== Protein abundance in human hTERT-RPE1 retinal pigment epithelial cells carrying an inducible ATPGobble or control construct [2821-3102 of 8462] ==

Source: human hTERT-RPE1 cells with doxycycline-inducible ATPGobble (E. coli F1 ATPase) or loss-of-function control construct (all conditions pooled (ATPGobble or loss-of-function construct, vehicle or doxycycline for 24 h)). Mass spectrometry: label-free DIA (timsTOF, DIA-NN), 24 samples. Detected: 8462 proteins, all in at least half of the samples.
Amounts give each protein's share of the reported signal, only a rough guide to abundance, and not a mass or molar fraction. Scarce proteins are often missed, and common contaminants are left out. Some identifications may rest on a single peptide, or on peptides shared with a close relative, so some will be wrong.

2821. HEBP2 (Heme-binding protein 2)	42 ppm
2822. PPP3R1 (Calcineurin subunit B type 1)	42 ppm
2823. PSME3IP1 (PSME3-interacting protein)	42 ppm
2824. MRPL1 (Large ribosomal subunit protein uL1m)	42 ppm
2825. NIPSNAP1 (Protein NipSnap homolog 1)	42 ppm
2826. THYN1 (Thymocyte nuclear protein 1)	42 ppm
2827. MAVS (Mitochondrial antiviral-signaling protein)	42 ppm
2828. SMN1 (Survival motor neuron protein)	42 ppm
2829. MRPL4 (Large ribosomal subunit protein uL4m)	42 ppm
2830. OVCA2 (Esterase OVCA2)	42 ppm
2831. SLC35B2 (Adenosine 3'-phospho 5'-phosphosulfate transporter 1)	42 ppm
2832. PIP4K2A (Phosphatidylinositol 5-phosphate 4-kinase type-2 alpha)	42 ppm
2833. RBX1 (E3 ubiquitin-protein ligase RBX1)	42 ppm
2834. MRPS25 (Small ribosomal subunit protein mS25)	42 ppm
2835. CLASP2 (CLIP-associating protein 2)	42 ppm
2836. WDR5 (WD repeat-containing protein 5)	42 ppm
2837. MRPL49 (Large ribosomal subunit protein mL49)	42 ppm
2838. CRYAB (Alpha-crystallin B chain)	42 ppm
2839. TP53BP2 (Apoptosis-stimulating of p53 protein 2)	42 ppm
2840. XPO5 (Exportin-5)	42 ppm
2841. MGST3 (Glutathione S-transferase 3, mitochondrial)	42 ppm
2842. BRD3 (Bromodomain-containing protein 3)	42 ppm
2843. GABPA (GA-binding protein alpha chain)	42 ppm
2844. RBM17 (Splicing factor 45)	42 ppm
2845. COMMD3 (COMM domain-containing protein 3)	42 ppm
2846. CHMP1B (Charged multivesicular body protein 1b)	42 ppm
2847. RPS6KA3 (Ribosomal protein S6 kinase alpha-3)	42 ppm
2848. YIPF3 (Protein YIPF3)	42 ppm
2849. VPS39 (Vam6/Vps39-like protein)	42 ppm
2850. DYNLT3 (Dynein light chain Tctex-type 3)	42 ppm
2851. BUB1 (Mitotic checkpoint serine/threonine-protein kinase BUB1)	41 ppm
2852. DIP2A (Disco-interacting protein 2 homolog A)	41 ppm
2853. STEAP3 (Metalloreductase STEAP3)	41 ppm
2854. BAG5 (BAG family molecular chaperone regulator 5)	41 ppm
2855. RPP40 (Ribonuclease P protein subunit p40)	41 ppm
2856. ABR (Active breakpoint cluster region-related protein)	41 ppm
2857. LARP4B (La-related protein 4B)	41 ppm
2858. APOBEC3B (DNA dC->dU-editing enzyme APOBEC-3B)	41 ppm
2859. NDUFA6 (NADH dehydrogenase [ubiquinone] 1 alpha subcomplex subunit 6)	41 ppm
2860. PTGES2 (Prostaglandin E synthase 2)	41 ppm
2861. CDKN2AIP (CDKN2A-interacting protein)	41 ppm
2862. POLE3 (DNA polymerase epsilon subunit 3)	41 ppm
2863. SMARCA1 (SWI/SNF-related matrix-associated actin-dependent regulator of chromatin subfamily A member 1)	41 ppm
2864. MAGED1 (Melanoma-associated antigen D1)	41 ppm
2865. GALNT1 (Polypeptide N-acetylgalactosaminyltransferase 1)	41 ppm
2866. MED30 (Mediator of RNA polymerase II transcription subunit 30)	41 ppm
2867. HIP1 (Huntingtin-interacting protein 1)	41 ppm
2868. RTF1 (RNA polymerase-associated protein RTF1 homolog)	41 ppm
2869. PALS1 (Protein PALS1)	41 ppm
2870. PPP4R2 (Serine/threonine-protein phosphatase 4 regulatory subunit 2)	41 ppm
2871. CASP6 (Caspase-6)	41 ppm
2872. ARID1A (AT-rich interactive domain-containing protein 1A)	41 ppm
2873. CDK6 (Cyclin-dependent kinase 6)	41 ppm
2874. NME7 (Nucleoside diphosphate kinase homolog 7)	41 ppm
2875. MEST (Mesoderm-specific transcript homolog protein)	41 ppm
2876. CPD (Carboxypeptidase D)	41 ppm
2877. BYSL (Bystin)	41 ppm
2878. UTP15 (U3 small nucleolar RNA-associated protein 15 homolog)	41 ppm
2879. ZC3HC1 (Zinc finger C3HC-type protein 1)	41 ppm
2880. PITHD1 (PITH domain-containing protein 1)	41 ppm
2881. EMC8 (ER membrane protein complex subunit 8)	41 ppm
2882. GLIPR2 (Golgi-associated plant pathogenesis-related protein 1)	41 ppm
2883. CKS2 (Cyclin-dependent kinases regulatory subunit 2)	41 ppm
2884. RIPK1 (Receptor-interacting serine/threonine-protein kinase 1)	41 ppm
2885. SDF2 (Stromal cell-derived factor 2)	41 ppm
2886. C1orf198 (Uncharacterized protein C1orf198)	41 ppm
2887. VPS26B (Vacuolar protein sorting-associated protein 26B)	41 ppm
2888. TP53RK (EKC/KEOPS complex subunit TP53RK)	41 ppm
2889. JMJD6 (Bifunctional arginine demethylase and lysyl-hydroxylase JMJD6)	41 ppm
2890. PTPN14 (Tyrosine-protein phosphatase non-receptor type 14)	41 ppm
2891. ARMC1 (Armadillo repeat-containing protein 1)	41 ppm
2892. DHX57 (Putative ATP-dependent RNA helicase DHX57)	41 ppm
2893. PALMD (Palmdelphin)	41 ppm
2894. CHURC1 (Protein Churchill)	41 ppm
2895. Q59FN2 (non-specific serine/threonine protein kinase)	41 ppm
2896. PSMB8 (Proteasome subunit beta type-8)	41 ppm
2897. MIA2 (Melanoma inhibitory activity protein 2)	40 ppm
2898. PMS1 (PMS1 protein homolog 1)	40 ppm
2899. KIF15 (Kinesin-like protein KIF15)	40 ppm
2900. SUGP2 (SURP and G-patch domain-containing protein 2)	40 ppm
2901. RBM10 (RNA-binding protein 10)	40 ppm
2902. ITGA2 (Integrin alpha-2)	40 ppm
2903. GNE (Bifunctional UDP-N-acetylglucosamine 2-epimerase/N-acetylmannosamine kinase)	40 ppm
2904. THOC6 (THO complex subunit 6)	40 ppm
2905. LIG1 (DNA ligase 1)	40 ppm
2906. XRCC1 (DNA repair protein XRCC1)	40 ppm
2907. RRP15 (RRP15-like protein)	40 ppm
2908. AKR1B10 (Aldo-keto reductase family 1 member B10)	40 ppm
2909. CDC26 (Anaphase-promoting complex subunit CDC26)	40 ppm
2910. MRPL48 (Large ribosomal subunit protein mL48)	40 ppm
2911. DCTN6 (Dynactin subunit 6)	40 ppm
2912. TMEM115 (Transmembrane protein 115)	40 ppm
2913. ATAD3A (ATPase family AAA domain-containing protein 3A)	40 ppm
2914. EOGT (EGF domain-specific O-linked N-acetylglucosamine transferase)	40 ppm
2915. GOSR2 (Golgi SNAP receptor complex member 2)	40 ppm
2916. PLAT (Tissue-type plasminogen activator)	40 ppm
2917. SLC12A2 (Solute carrier family 12 member 2)	40 ppm
2918. UTP3 (Something about silencing protein 10)	40 ppm
2919. UBE4B (Ubiquitin conjugation factor E4 B)	40 ppm
2920. TACC3 (Transforming acidic coiled-coil-containing protein 3)	40 ppm
2921. POP1 (Ribonucleases P/MRP protein subunit POP1)	40 ppm
2922. PCM1 (Pericentriolar material 1 protein)	40 ppm
2923. LOXL2 (Lysyl oxidase homolog 2)	40 ppm
2924. PPFIA1 (Liprin-alpha-1)	40 ppm
2925. EXOC2 (Exocyst complex component 2)	40 ppm
2926. SMURF2 (E3 ubiquitin-protein ligase SMURF2)	40 ppm
2927. TMA16 (Translation machinery-associated protein 16)	40 ppm
2928. SLC25A24 (Mitochondrial adenyl nucleotide antiporter SLC25A24)	40 ppm
2929. CWF19L1 (CWF19-like protein 1)	40 ppm
2930. DERPC (Decreased expression in renal and prostate cancer protein)	40 ppm
2931. LAMTOR1 (Ragulator complex protein LAMTOR1)	40 ppm
2932. RBM15 (RNA-binding protein 15)	40 ppm
2933. RABEP1 (Rab GTPase-binding effector protein 1)	40 ppm
2934. POLR1G (DNA-directed RNA polymerase I subunit RPA34)	40 ppm
2935. KDM1A (Lysine-specific histone demethylase 1A)	40 ppm
2936. TRAPPC11 (Trafficking protein particle complex subunit 11)	40 ppm
2937. ELMO2 (Engulfment and cell motility protein 2)	40 ppm
2938. EIF2B4 (Translation initiation factor eIF2B subunit delta)	40 ppm
2939. TNPO2 (Transportin-2)	40 ppm
2940. TSSC4 (U5 small nuclear ribonucleoprotein TSSC4)	39 ppm
2941. NUMB (Protein numb homolog)	39 ppm
2942. LMF2 (Lipase maturation factor 2)	39 ppm
2943. ANAPC7 (Anaphase-promoting complex subunit 7)	39 ppm
2944. DHX38 (Pre-mRNA-splicing factor ATP-dependent RNA helicase PRP16)	39 ppm
2945. GINS3 (DNA replication complex GINS protein PSF3)	39 ppm
2946. TIA1 (Cytotoxic granule associated RNA binding protein TIA1)	39 ppm
2947. SSNA1 (Microtubule nucleation factor SSNA1)	39 ppm
2948. QSOX2 (Sulfhydryl oxidase 2)	39 ppm
2949. PCID2 (PCI domain-containing protein 2)	39 ppm
2950. GFM1 (Elongation factor G, mitochondrial)	39 ppm
2951. RABIF (Guanine nucleotide exchange factor MSS4)	39 ppm
2952. NEDD4 (E3 ubiquitin-protein ligase NEDD4)	39 ppm
2953. SAMM50 (Sorting and assembly machinery component 50 homolog)	39 ppm
2954. ISOC2 (Isochorismatase domain-containing protein 2)	39 ppm
2955. MRPL37 (Large ribosomal subunit protein mL37)	39 ppm
2956. RABGGTB (Geranylgeranyl transferase type-2 subunit beta)	39 ppm
2957. MRPS18A (Large ribosomal subunit protein mL66)	39 ppm
2958. CIAO2A (Cytosolic iron-sulfur assembly component 2A)	39 ppm
2959. PLS1 (Plastin-1)	39 ppm
2960. MPP1 (55 kDa erythrocyte membrane protein)	39 ppm
2961. UBE3C (Ubiquitin-protein ligase E3C)	39 ppm
2962. WRNIP1 (ATPase WRNIP1)	39 ppm
2963. IRF3 (Interferon regulatory factor 3)	39 ppm
2964. CCDC93 (Coiled-coil domain-containing protein 93)	39 ppm
2965. LARP7 (La-related protein 7)	39 ppm
2966. HSPB8 (Heat shock protein beta-8)	39 ppm
2967. IFT25 (Intraflagellar transport protein 25 homolog)	39 ppm
2968. TRMT1 (tRNA (guanine(26)-N(2))-dimethyltransferase)	39 ppm
2969. CHEK1 (Serine/threonine-protein kinase Chk1)	39 ppm
2970. RAF1 (RAF proto-oncogene serine/threonine-protein kinase)	39 ppm
2971. FAHD1 (Oxaloacetate tautomerase FAHD1, mitochondrial)	39 ppm
2972. STK4 (Serine/threonine-protein kinase 4)	39 ppm
2973. BMS1 (Ribosome biogenesis protein BMS1 homolog)	39 ppm
2974. HDAC7 (Histone deacetylase 7)	39 ppm
2975. ARMC6 (Armadillo repeat-containing protein 6)	39 ppm
2976. SMAD4 (Mothers against decapentaplegic homolog 4)	39 ppm
2977. MRPL24 (Large ribosomal subunit protein uL24m)	39 ppm
2978. ZFPL1 (Zinc finger protein-like 1)	39 ppm
2979. CLTCL1 (Clathrin heavy chain 2)	39 ppm
2980. IFT74 (Intraflagellar transport protein 74 homolog)	39 ppm
2981. NMT2 (Glycylpeptide N-tetradecanoyltransferase 2)	39 ppm
2982. GALM (Galactose mutarotase)	39 ppm
2983. DNER (Delta and Notch-like epidermal growth factor-related receptor)	39 ppm
2984. KNL1 (Outer kinetochore KNL1 complex subunit KNL1)	39 ppm
2985. CENPV (Centromere protein V)	39 ppm
2986. FBXL20 (F-box/LRR-repeat protein 20)	39 ppm
2987. COG7 (Conserved oligomeric Golgi complex subunit 7)	39 ppm
2988. NEMF (Ribosome quality control complex subunit NEMF)	39 ppm
2989. ISG15 (Ubiquitin-like protein ISG15)	39 ppm
2990. NDEL1 (Nuclear distribution protein nudE-like 1)	39 ppm
2991. MRPL38 (Large ribosomal subunit protein mL38)	38 ppm
2992. VTI1A (Vesicle transport through interaction with t-SNAREs homolog 1A)	38 ppm
2993. SAMHD1 (Deoxynucleoside triphosphate triphosphohydrolase SAMHD1)	38 ppm
2994. ANKMY2 (Ankyrin repeat and MYND domain-containing protein 2)	38 ppm
2995. CCND1 (G1/S-specific cyclin-D1)	38 ppm
2996. ZC3H18 (Zinc finger CCCH domain-containing protein 18)	38 ppm
2997. PNPT1 (Polyribonucleotide nucleotidyltransferase 1, mitochondrial)	38 ppm
2998. KMT2D (Histone-lysine N-methyltransferase 2D)	38 ppm
2999. BAIAP2 (BAR/IMD domain-containing adapter protein 2)	38 ppm
3000. GCLC (Glutamate--cysteine ligase catalytic subunit)	38 ppm
3001. IFI16 (Gamma-interferon-inducible protein 16)	38 ppm
3002. PAPOLA (Poly(A) polymerase alpha)	38 ppm
3003. GOLPH3 (Golgi phosphoprotein 3)	38 ppm
3004. VPS13A (Intermembrane lipid transfer protein VPS13A)	38 ppm
3005. EIF1AD (Probable RNA-binding protein EIF1AD)	38 ppm
3006. STARD13 (StAR-related lipid transfer protein 13)	38 ppm
3007. FNBP1L (Formin-binding protein 1-like)	38 ppm
3008. ZWILCH (Protein zwilch homolog)	38 ppm
3009. NOC4L (Nucleolar complex protein 4 homolog)	38 ppm
3010. NAA35 (N-alpha-acetyltransferase 35, NatC auxiliary subunit)	38 ppm
3011. KLHL42 (Kelch-like protein 42)	38 ppm
3012. COA6 (Cytochrome c oxidase assembly factor 6 homolog)	38 ppm
3013. CA13 (Carbonic anhydrase 13)	38 ppm
3014. SETD3 (Actin-histidine N-methyltransferase)	38 ppm
3015. PRPF3 (U4/U6 small nuclear ribonucleoprotein Prp3)	38 ppm
3016. NECAP1 (Adaptin ear-binding coat-associated protein 1)	38 ppm
3017. AAAS (Aladin)	38 ppm
3018. FHL3 (Four and a half LIM domains protein 3)	38 ppm
3019. GINS2 (DNA replication complex GINS protein PSF2)	38 ppm
3020. UTP20 (Small subunit processome component 20 homolog)	38 ppm
3021. MAGI1 (Membrane-associated guanylate kinase, WW and PDZ domain-containing protein 1)	38 ppm
3022. PLGRKT (Plasminogen receptor (KT))	38 ppm
3023. GABARAP (Gamma-aminobutyric acid receptor-associated protein)	38 ppm
3024. COMMD2 (COMM domain-containing protein 2)	38 ppm
3025. ZCCHC8 (Zinc finger CCHC domain-containing protein 8)	38 ppm
3026. NUP160 (Nuclear pore complex protein Nup160)	38 ppm
3027. MOCS2 (Molybdopterin synthase catalytic subunit)	38 ppm
3028. RIN1 (Ras and Rab interactor 1)	38 ppm
3029. CD99 (CD99 antigen)	38 ppm
3030. SURF6 (Surfeit locus protein 6)	38 ppm
3031. CUL5 (Cullin-5)	38 ppm
3032. AGO2 (Protein argonaute-2)	38 ppm
3033. XPO4 (Exportin-4)	38 ppm
3034. OSBPL3 (Oxysterol-binding protein-related protein 3)	38 ppm
3035. GPRC5A (Retinoic acid-induced protein 3)	38 ppm
3036. SRR (Serine racemase)	38 ppm
3037. FAM162A (Protein FAM162A)	38 ppm
3038. GMPR (GMP reductase 1)	38 ppm
3039. MRPS6 (Small ribosomal subunit protein bS6m)	38 ppm
3040. CLEC3B (Tetranectin)	38 ppm
3041. MKRN2 (E3 ubiquitin-protein ligase makorin-2)	37 ppm
3042. SOS1 (Son of sevenless homolog 1)	37 ppm
3043. SYNPO (Synaptopodin)	37 ppm
3044. SNX18 (Sorting nexin-18)	37 ppm
3045. MPG (DNA-3-methyladenine glycosylase)	37 ppm
3046. IVD (Isovaleryl-CoA dehydrogenase, mitochondrial)	37 ppm
3047. SLC7A1 (High affinity cationic amino acid transporter 1)	37 ppm
3048. SKIC2 (Superkiller complex protein 2)	37 ppm
3049. RPP25L (Ribonuclease P protein subunit p25-like protein)	37 ppm
3050. ABCC1 (Multidrug resistance-associated protein 1)	37 ppm
3051. NAGA (Alpha-N-acetylgalactosaminidase)	37 ppm
3052. WDR6 (tRNA (34-2'-O)-methyltransferase regulator WDR6)	37 ppm
3053. WASHC2A (WASH complex subunit 2A)	37 ppm
3054. SEC63 (Translocation protein SEC63 homolog)	37 ppm
3055. FBXO22 (F-box only protein 22)	37 ppm
3056. HEG1 (Protein HEG homolog 1)	37 ppm
3057. SIRT5 (NAD-dependent protein deacylase sirtuin-5, mitochondrial)	37 ppm
3058. TRIM33 (E3 ubiquitin-protein ligase TRIM33)	37 ppm
3059. PDCD11 (Protein RRP5 homolog)	37 ppm
3060. CLPX (ATP-dependent clpX-like chaperone, mitochondrial)	37 ppm
3061. DARS2 (Aspartate--tRNA ligase, mitochondrial)	37 ppm
3062. RFTN1 (Raftlin)	37 ppm
3063. TRMT10C (tRNA methyltransferase 10 homolog C)	37 ppm
3064. NUBP1 (Cytosolic Fe-S cluster assembly factor NUBP1)	37 ppm
3065. NDUFA12 (NADH dehydrogenase [ubiquinone] 1 alpha subcomplex subunit 12)	37 ppm
3066. KATNAL1 (Katanin p60 ATPase-containing subunit A-like 1)	37 ppm
3067. SS18 (Protein SSXT)	37 ppm
3068. TTC38 (Tetratricopeptide repeat protein 38)	37 ppm
3069. CYFIP2 (Cytoplasmic FMR1-interacting protein 2)	37 ppm
3070. PPIG (Peptidyl-prolyl cis-trans isomerase G)	37 ppm
3071. CCS (Copper chaperone for superoxide dismutase)	37 ppm
3072. AKAP9 (A-kinase anchor protein 9)	37 ppm
3073. MTMR9 (Myotubularin-related protein 9)	37 ppm
3074. BCR (Breakpoint cluster region protein)	37 ppm
3075. TPRKB (EKC/KEOPS complex subunit TPRKB)	37 ppm
3076. COL8A1 (Collagen alpha-1(VIII) chain)	37 ppm
3077. LBH (Protein LBH)	37 ppm
3078. TRIP11 (Thyroid receptor-interacting protein 11)	37 ppm
3079. RWDD4 (RWD domain-containing protein 4)	37 ppm
3080. NEGR1 (Neuronal growth regulator 1)	37 ppm
3081. GRK6 (G protein-coupled receptor kinase 6)	37 ppm
3082. SEC62 (Translocation protein SEC62)	37 ppm
3083. ZMIZ1 (Zinc finger MIZ domain-containing protein 1)	37 ppm
3084. MRPS11 (Small ribosomal subunit protein uS11m)	37 ppm
3085. WNT5B (Protein Wnt-5b)	37 ppm
3086. LIPE (Hormone-sensitive lipase)	37 ppm
3087. CPA4 (Carboxypeptidase A4)	37 ppm
3088. RSF1 (Remodeling and spacing factor 1)	37 ppm
3089. DBI (Acyl-CoA-binding protein)	37 ppm
3090. TPBG (Trophoblast glycoprotein)	37 ppm
3091. L3HYPDH (Trans-3-hydroxy-L-proline dehydratase)	37 ppm
3092. IGF2 (Insulin-like growth factor 2)	37 ppm
3093. PPP6R1 (Serine/threonine-protein phosphatase 6 regulatory subunit 1)	37 ppm
3094. CDC42SE2 (CDC42 small effector protein 2)	37 ppm
3095. WDR3 (WD repeat-containing protein 3)	37 ppm
3096. SNX4 (Sorting nexin-4)	37 ppm
3097. PRRC2B (Protein PRRC2B)	37 ppm
3098. ALG1 (Chitobiosyldiphosphodolichol beta-mannosyltransferase)	37 ppm
3099. PI4KA (Phosphatidylinositol 4-kinase alpha)	37 ppm
3100. ATP2B1 (Plasma membrane calcium-transporting ATPase 1)	36 ppm
3101. MRPS23 (Small ribosomal subunit protein mS23)	36 ppm
3102. USP46 (Ubiquitin carboxyl-terminal hydrolase 46)	36 ppm